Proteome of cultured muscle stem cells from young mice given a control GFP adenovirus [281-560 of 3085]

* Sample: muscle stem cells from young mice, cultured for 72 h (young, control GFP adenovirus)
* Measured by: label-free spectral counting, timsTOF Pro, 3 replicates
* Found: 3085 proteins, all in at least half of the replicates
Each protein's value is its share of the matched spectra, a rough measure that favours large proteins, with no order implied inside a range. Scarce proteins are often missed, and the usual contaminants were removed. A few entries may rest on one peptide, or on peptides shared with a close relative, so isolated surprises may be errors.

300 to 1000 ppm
gene name	accession	description
Abce1	P61222	ATP-binding cassette sub-family E member 1
Abcf2	Q99LE6	ATP-binding cassette sub-family F member 2
Acadvl	P50544	Very long-chain specific acyl-CoA dehydrogenase, mitochondrial
Acat1	Q8QZT1	Acetyl-CoA acetyltransferase, mitochondrial
Acta1	P68134	Actin, alpha skeletal muscle
Actn2	Q9JI91	Alpha-actinin-2
Adsl	P54822	Adenylosuccinate lyase
Ahcy	P50247	Adenosylhomocysteinase
Ahsa1	Q8BK64	Activator of 90 kDa heat shock protein ATPase homolog 1
Akr1b8	P45377	Aldose reductase-related protein 2
Aldh18a1	Q9Z110	Delta-1-pyrroline-5-carboxylate synthase
Aldh2	P47738	Aldehyde dehydrogenase, mitochondrial
Anxa3	O35639	Annexin A3
Anxa5	P48036	Annexin A5
Apex1	P28352	DNA repair nuclease/redox regulator APEX1
Arcn1	Q5XJY5	Coatomer subunit delta
Arhgdia	Q99PT1	Rho GDP-dissociation inhibitor 1
Asns	Q61024	Asparagine synthetase [glutamine-hydrolyzing]
Atp2a1	Q8R429	Sarcoplasmic/endoplasmic reticulum calcium ATPase 1
Atp2a2	O55143	Sarcoplasmic/endoplasmic reticulum calcium ATPase 2
Atp5pd	Q9DCX2	ATP synthase peripheral stalk subunit d, mitochondrial
Bcap31	Q61335	B-cell receptor-associated protein 31
Bclaf1	Q8K019	Bcl-2-associated transcription factor 1
Bicd2	Q921C5	Protein bicaudal D homolog 2
Birc6	O88738	Dual E2 ubiquitin-conjugating enzyme/E3 ubiquitin-protein ligase BIRC6
Cacybp	Q9CXW3	Calcyclin-binding protein
Cad	B2RQC6	Multifunctional protein CAD
Calm1/Calm2/Calm3	P0DP26	Calmodulin-1
Cap1	P40124	Adenylyl cyclase-associated protein 1
Cap2	Q9CYT6	Adenylyl cyclase-associated protein 2
Capns1	O88456	Calpain small subunit 1
Cars1	Q9ER72	Cysteine--tRNA ligase, cytoplasmic
Cat	P24270	Catalase
Cavin1	O54724	Caveolae-associated protein 1
Cavin2	Q63918	Caveolae-associated protein 2
Cavin4	A2AMM0	Caveolae-associated protein 4
Cdc5l	Q6A068	Cell division cycle 5-like protein
Cdh2	P15116	Cadherin-2
Chrna1	P04756	Acetylcholine receptor subunit alpha
Ckap4	Q8BMK4	Cytoskeleton-associated protein 4
Ckap5	A2AGT5	Cytoskeleton-associated protein 5
Ckm	P07310	Creatine kinase M-type
Clic4	Q9QYB1	Chloride intracellular channel protein 4
Cops4	O88544	COP9 signalosome complex subunit 4
Cox4i1	P19783	Cytochrome c oxidase subunit 4 isoform 1, mitochondrial
Cp	Q61147	Ceruloplasmin
Cs	Q9CZU6	Citrate synthase, mitochondrial
Cse1l	Q9ERK4	Exportin-2
Ctnnb1	Q02248	Catenin beta-1
Ctnnd1	P30999	Catenin delta-1
Ctsd	P18242	Cathepsin D
Dbi	P31786	Acyl-CoA-binding protein
Dclk1	Q9JLM8	Serine/threonine-protein kinase DCLK1
Dctn1	O08788	Dynactin subunit 1
Dctn2	Q99KJ8	Dynactin subunit 2
Ddx17	Q501J6	Probable ATP-dependent RNA helicase DDX17
Ddx18	Q8K363	ATP-dependent RNA helicase DDX18
Ddx39a	Q8VDW0	ATP-dependent RNA helicase DDX39A
Ddx3x	Q62167	ATP-dependent RNA helicase DDX3X
Ddx6	P54823	Probable ATP-dependent RNA helicase DDX6
Dhx15	O35286	ATP-dependent RNA helicase DHX15
Dlat	Q8BMF4	Dihydrolipoyllysine-residue acetyltransferase component of pyruvate dehydrogenase complex, mitochondrial
Dld	O08749	Dihydrolipoyl dehydrogenase, mitochondrial
Dnaja1	P63037	DnaJ homolog subfamily A member 1
Dnaja2	Q9QYJ0	DnaJ homolog subfamily A member 2
Dnmt1	P13864	DNA (cytosine-5)-methyltransferase 1
Dpp3	Q99KK7	Dipeptidyl peptidase 3
Dstn	Q9R0P5	Destrin
Ecpas	Q6PDI5	Proteasome adapter and scaffold protein ECM29
Edc4	Q3UJB9	Enhancer of mRNA-decapping protein 4
Eef1b	O70251	Elongation factor 1-beta
Eftud2	O08810	116 kDa U5 small nuclear ribonucleoprotein component
Ehd1	Q9WVK4	EH domain-containing protein 1
Ehd4	Q9EQP2	EH domain-containing protein 4
Eif2s1	Q6ZWX6	Eukaryotic translation initiation factor 2 subunit 1
Eif2s3x	Q9Z0N1	Eukaryotic translation initiation factor 2 subunit 3, X-linked
Eif3h	Q91WK2	Eukaryotic translation initiation factor 3 subunit H
Eif3i	Q9QZD9	Eukaryotic translation initiation factor 3 subunit I
Eif3m	Q99JX4	Eukaryotic translation initiation factor 3 subunit M
Eif4b	Q8BGD9	Eukaryotic translation initiation factor 4B
Eif5	P59325	Eukaryotic translation initiation factor 5
Eif5a	P63242	Eukaryotic translation initiation factor 5A-1
Eif5b	Q05D44	Eukaryotic translation initiation factor 5B
Elavl1	P70372	ELAV-like protein 1
Epb41l2	O70318	Band 4.1-like protein 2
Etf1	Q8BWY3	Eukaryotic peptide chain release factor subunit 1
FAM120A	Q6A0A9	Constitutive coactivator of PPAR-gamma-like protein 1
Farsa	Q8C0C7	Phenylalanine--tRNA ligase alpha subunit
Fdps	Q920E5	Farnesyl pyrophosphate synthase
Fermt2	Q8CIB5	Fermitin family homolog 2
Fscn1	Q61553	Fascin
Fubp1	Q91WJ8	Far upstream element-binding protein 1
Fxr1	Q61584	RNA-binding protein FXR1
Gars1	Q9CZD3	Glycine--tRNA ligase
Gart	Q64737	Trifunctional purine biosynthetic protein adenosine-3
Gls	D3Z7P3	Glutaminase kidney isoform, mitochondrial
Got2	P05202	Aspartate aminotransferase, mitochondrial
Gpd2	Q64521	Glycerol-3-phosphate dehydrogenase, mitochondrial
Gspt1	Q8R050	Eukaryotic peptide chain release factor GTP-binding subunit ERF3A
Hcfc1	Q61191	Host cell factor 1
Hectd1	Q69ZR2	E3 ubiquitin-protein ligase HECTD1
Hint1	P70349	Adenosine 5'-monophosphoramidase HINT1
Hmgcs1	Q8JZK9	Hydroxymethylglutaryl-CoA synthase, cytoplasmic
Hmox1	P14901	Heme oxygenase 1
Hnrnpab	Q99020	Heterogeneous nuclear ribonucleoprotein A/B
Hnrnpc	Q9Z204	Heterogeneous nuclear ribonucleoproteins C1/C2
Hnrnpd	Q60668	Heterogeneous nuclear ribonucleoprotein D0
Hnrnpll	Q921F4	Heterogeneous nuclear ribonucleoprotein L-like
Idh3a	Q9D6R2	Isocitrate dehydrogenase [NAD] subunit alpha, mitochondrial
Idi1	P58044	Isopentenyl-diphosphate Delta-isomerase 1
Ilf3	Q9Z1X4	Interleukin enhancer-binding factor 3
Ipo7	Q9EPL8	Importin-7
Itgb1	P09055	Integrin beta-1
Kars1	Q99MN1	Lysine--tRNA ligase
Khdrbs1	Q60749	KH domain-containing, RNA-binding, signal transduction-associated protein 1
Khsrp	Q3U0V1	Far upstream element-binding protein 2
Klc1	O88447	Kinesin light chain 1
Larp1	Q6ZQ58	La-related protein 1
Ldb3	Q9JKS4	LIM domain-binding protein 3
Ldlr	P35951	Low-density lipoprotein receptor
Lman1	Q9D0F3	Protein ERGIC-53
Lonp1	Q8CGK3	Lon protease homolog, mitochondrial
Lta4h	P24527	Leukotriene A-4 hydrolase
Mapre1	Q61166	Microtubule-associated protein RP/EB family member 1
Mars1	Q68FL6	Methionine--tRNA ligase, cytoplasmic
Mcm3	P25206	DNA replication licensing factor MCM3
Mcm5	P49718	DNA replication licensing factor MCM5
Mcm6	P97311	DNA replication licensing factor MCM6
Mif	P34884	Macrophage migration inhibitory factor
Mtco2	P00405	Cytochrome c oxidase subunit 2
Myh7	Q91Z83	Myosin-7
Myl6b	Q8CI43	Myosin light chain 6B
Myo18a	Q9JMH9	Unconventional myosin-XVIIIa
Myo1c	Q9WTI7	Unconventional myosin-Ic
Naa15	Q80UM3	N-alpha-acetyltransferase 15, NatA auxiliary subunit
Nap1l1	P28656	Nucleosome assembly protein 1-like 1
Nars1	Q8BP47	Asparagine--tRNA ligase, cytoplasmic
Nasp	Q99MD9	Nuclear autoantigenic sperm protein
Nat10	Q8K224	RNA cytidine acetyltransferase
Nedd4	P46935	E3 ubiquitin-protein ligase NEDD4
Nisch	Q80TM9	Nischarin
Nmt1	O70310	Glycylpeptide N-tetradecanoyltransferase 1
Nono	Q99K48	Non-POU domain-containing octamer-binding protein
Nop56	Q9D6Z1	Nucleolar protein 56
Npepps	Q11011	Puromycin-sensitive aminopeptidase
Nsfl1c	Q9CZ44	NSFL1 cofactor p47
Nt5c2	Q3V1L4	Cytosolic purine 5'-nucleotidase
Nufip2	Q5F2E7	FMR1-interacting protein NUFIP2
Pakap	O54931	PALM2-AKAP2 fusion protein
Palld	Q9ET54	Palladin
Pcbp1	P60335	Poly(rC)-binding protein 1
Pex19	Q8VCI5	Peroxisomal biogenesis factor 19
Pgam2	O70250	Phosphoglycerate mutase 2
Pgd	Q9DCD0	6-phosphogluconate dehydrogenase, decarboxylating
Phb1	P67778	Prohibitin 1
Phgdh	Q61753	D-3-phosphoglycerate dehydrogenase
Plin3	Q9DBG5	Perilipin-3
Plod2	Q9R0B9	Procollagen-lysine,2-oxoglutarate 5-dioxygenase 2
Por	P37040	NADPH--cytochrome P450 reductase
Ppa1	Q9D819	Inorganic pyrophosphatase
Ppfibp1	Q8C8U0	Liprin-beta-1
Ppib	P24369	Peptidyl-prolyl cis-trans isomerase B
Ppid	Q9CR16	Peptidyl-prolyl cis-trans isomerase D
Ppp1r7	Q3UM45	Protein phosphatase 1 regulatory subunit 7
Prdx1	P35700	Peroxiredoxin-1
Prdx5	P99029	Peroxiredoxin-5, mitochondrial
Prmt1	Q9JIF0	Protein arginine N-methyltransferase 1
Prrc2c	Q3TLH4	Protein PRRC2C
Prune2	Q52KR3	Protein prune homolog 2
Psma1	Q9R1P4	Proteasome subunit alpha type-1
Psma5	Q9Z2U1	Proteasome subunit alpha type-5
Psmb1	O09061	Proteasome subunit beta type-1
Psmb4	P99026	Proteasome subunit beta type-4
Psmb7	P70195	Proteasome subunit beta type-7
Psmc2	P46471	26S proteasome regulatory subunit 7
Psmc5	P62196	26S proteasome regulatory subunit 8
Psmd12	Q9D8W5	26S proteasome non-ATPase regulatory subunit 12
Psmd14	O35593	26S proteasome non-ATPase regulatory subunit 14
Psmd3	P14685	26S proteasome non-ATPase regulatory subunit 3
Psmd6	Q99JI4	26S proteasome non-ATPase regulatory subunit 6
Ptgis	O35074	Prostacyclin synthase
Ptpn12	P35831	Tyrosine-protein phosphatase non-receptor type 12
Ptpn23	Q6PB44	Tyrosine-protein phosphatase non-receptor type 23
Pum3	Q8BKS9	Pumilio homolog 3
Rab1a	P62821	Ras-related protein Rab-1A
Rab1b	Q9D1G1	Ras-related protein Rab-1B
Ranbp2	Q9ERU9	E3 SUMO-protein ligase RanBP2
Rbbp7	Q60973	Histone-binding protein RBBP7
Rbm3	O89086	RNA-binding protein 3
Rcn1	Q05186	Reticulocalbin-1
Rpl10a	P53026	Large ribosomal subunit protein uL1
Rpl12	P35979	Large ribosomal subunit protein uL11
Rpl13	P47963	Large ribosomal subunit protein eL13
Rpl21	O09167	Large ribosomal subunit protein eL21
Rpl23	P62830	Large ribosomal subunit protein uL14
Rpl23a	P62751	Large ribosomal subunit protein uL23
Rpl4	Q9D8E6	Large ribosomal subunit protein uL4
Rpl7	P14148	Large ribosomal subunit protein uL30
Rpl8	P62918	Large ribosomal subunit protein uL2
Rplp2	P99027	Large ribosomal subunit protein P2
Rpn2	Q9DBG6	Dolichyl-diphosphooligosaccharide--protein glycosyltransferase subunit 2
Rps12	P63323	Small ribosomal subunit protein eS12
Rps16	P14131	Small ribosomal subunit protein uS9
Rps17	P63276	Small ribosomal subunit protein eS17
Rps21	Q9CQR2	Small ribosomal subunit protein eS21
Rps28	P62858	Small ribosomal subunit protein eS28
Rrm1	P07742	Ribonucleoside-diphosphate reductase large subunit
Rrp12	Q6P5B0	RRP12-like protein
Rtcb	Q99LF4	RNA-splicing ligase RtcB homolog
RTRAF	Q9CQE8	RNA transcription, translation and transport factor protein
Ruvbl1	P60122	RuvB-like 1
Ruvbl2	Q9WTM5	RuvB-like 2
S100a11	P50543	Protein S100-A11
Sdha	Q8K2B3	Succinate dehydrogenase [ubiquinone] flavoprotein subunit, mitochondrial
Sec23a	Q01405	Protein transport protein Sec23A
Sec31a	Q3UPL0	Protein transport protein Sec31A
Septin11	Q8C1B7	Septin-11
Septin2	P42208	Septin-2
Septin7	O55131	Septin-7
Serpinb6	Q60854	Serpin B6
Set	Q9EQU5	Protein SET
Sf3a1	Q8K4Z5	Splicing factor 3A subunit 1
Sf3b3	Q921M3	Splicing factor 3B subunit 3
Sh3glb1	Q9JK48	Endophilin-B1
Shmt2	Q9CZN7	Serine hydroxymethyltransferase, mitochondrial
Slc25a24	Q8BMD8	Mitochondrial adenyl nucleotide antiporter SLC25A24
Slc25a4	P48962	ADP/ATP translocase 1
Slc3a2	P10852	Amino acid transporter heavy chain SLC3A2
Smarcc1	P97496	SWI/SNF complex subunit SMARCC1
Smc1a	Q9CU62	Structural maintenance of chromosomes protein 1A
Smc2	Q8CG48	Structural maintenance of chromosomes protein 2
Smc3	Q9CW03	Structural maintenance of chromosomes protein 3
Snrnp70	Q62376	U1 small nuclear ribonucleoprotein 70 kDa
Snx1	Q9WV80	Sorting nexin-1
Sod1	P08228	Superoxide dismutase [Cu-Zn]
Srrm2	Q8BTI8	Serine/arginine repetitive matrix protein 2
Strap	Q9Z1Z2	Serine-threonine kinase receptor-associated protein
Styxl2	Q148W8	Serine/threonine/tyrosine-interacting-like protein 2
Sun1	Q9D666	SUN domain-containing protein 1
Tagln	P37804	Transgelin
Tardbp	Q921F2	TAR DNA-binding protein 43
Tars1	Q9D0R2	Threonine--tRNA ligase 1, cytoplasmic
Tfrc	Q62351	Transferrin receptor protein 1
Thop1	Q8C1A5	Thimet oligopeptidase
Thrap3	Q569Z6	Thyroid hormone receptor-associated protein 3
Tjp1	P39447	Tight junction protein 1
Tln2	Q71LX4	Talin-2
Tmed2	Q9R0Q3	Transmembrane emp24 domain-containing protein 2
Tmpo	Q61029	Lamina-associated polypeptide 2, isoforms beta/delta/epsilon/gamma
Tmsb10	Q6ZWY8	Thymosin beta-10
Tnnc1	P19123	Troponin C, slow skeletal and cardiac muscles
Tnni1	Q9WUZ5	Troponin I, slow skeletal muscle
Tnnt3	Q9QZ47	Troponin T, fast skeletal muscle
Tnpo1	Q8BFY9	Transportin-1
Tom1	O88746	Target of Myb1 membrane trafficking protein
Top1	Q04750	DNA topoisomerase 1
Top2b	Q64511	DNA topoisomerase 2-beta
Tpm4	Q6IRU2	Tropomyosin alpha-4 chain
Tpp2	Q64514	Tripeptidyl-peptidase 2
Tpt1	P63028	Translationally-controlled tumor protein
Trap1	Q9CQN1	Heat shock protein 75 kDa, mitochondrial
Trim72	Q1XH17	Tripartite motif-containing protein 72
Trio	Q0KL02	Triple functional domain protein
Ttll12	Q3UDE2	Tubulin--tyrosine ligase-like protein 12
Txnl1	Q8CDN6	Thioredoxin-like protein 1
Txnrd1	Q9JMH6	Thioredoxin reductase 1, cytoplasmic
U2af2	P26369	Splicing factor U2AF 65 kDa subunit
Ubap2l	Q80X50	Ubiquitin-associated protein 2-like
Ube2l3	P68037	Ubiquitin-conjugating enzyme E2 L3
Ube2n	P61089	Ubiquitin-conjugating enzyme E2 N
Upf1	Q9EPU0	Regulator of nonsense transcripts 1
Uqcrc1	Q9CZ13	Cytochrome b-c1 complex subunit 1, mitochondrial
Usp47	Q8BY87	Ubiquitin carboxyl-terminal hydrolase 47
Usp9x	P70398	Ubiquitin carboxyl-terminal hydrolase 9X
Vdac1	Q60932	Non-selective voltage-gated ion channel VDAC1
Wars1	P32921	Tryptophan--tRNA ligase, cytoplasmic
Ywhab	Q9CQV8	14-3-3 protein beta/alpha
Ywhah	P68510	14-3-3 protein eta
Ywhaq	P68254	14-3-3 protein theta
Zyx	Q62523	Zyxin